RPL26 (Large ribosomal subunit protein uL24) in Bos taurus

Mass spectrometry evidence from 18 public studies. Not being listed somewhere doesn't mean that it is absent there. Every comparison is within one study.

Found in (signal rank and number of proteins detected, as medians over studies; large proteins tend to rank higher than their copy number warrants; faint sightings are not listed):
• MDBK cells	rank 180 of 3100 (1 study)
• MDBK cells (Bos taurus with Caprine alphaherpesvirus 1)	rank 180 of 3100 (1 study)
• anterior pituitary	rank 430 of 3800 (1 study)
• blastocyst	rank 340 of 2200 (2 studies, 300 to 370)
• granulosa cells	rank 480 of 4100 (1 study)
• cumulus cells	rank 460 of 2100 (1 study)
• myoblasts	rank 720 of 4800 (1 study)
• 4-6 cell embryo	rank 540 of 1600 (1 study)
• rumen epithelium	rank 880 of 3000 (1 study)
• testis	rank 1200 of 4400 (1 study)
• 8-12 cell embryo	rank 740 of 1600 (1 study)
• submandibular gland	rank 1100 of 3100 (1 study)
• kidney	rank 1500 of 5200 (1 study)
• arcuate nucleus	rank 1500 of 4300 (1 study)
• corpus luteum	rank 1100 of 1700 (1 study)
• embryo	rank 1100 of 1700 (1 study)

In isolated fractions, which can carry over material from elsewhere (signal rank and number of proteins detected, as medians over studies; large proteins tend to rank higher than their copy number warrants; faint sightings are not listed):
• uterine fluid, extracellular vesicles	rank 190 of 2100 (1 study)
• heart, mitochondria	rank 690 of 3500 (1 study)
• rod outer segments, membranes	rank 830 of 2900 (1 study)

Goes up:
• blastocyst vs 8-12 cell stage — pools of 4 in vivo-developed embryos from Holstein donor cows — 5-fold (n=4)

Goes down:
• estrous cycle day 8-12 vs day 5-7 — corpus luteum of German Fleckvieh dairy cows — 2-fold (n=8)
• conventional differentiation medium vs undifferentiated myoblasts in myoblast medium — primary bovine myoblast lines derived from skeletal muscle and expanded in culture — 1.7-fold (n=2)

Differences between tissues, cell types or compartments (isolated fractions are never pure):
• outer cortex region 1 vs outer cortex region 2 — insoluble fraction of lens cortex fiber cells from bovine lenses — 3.3-fold higher (n=4)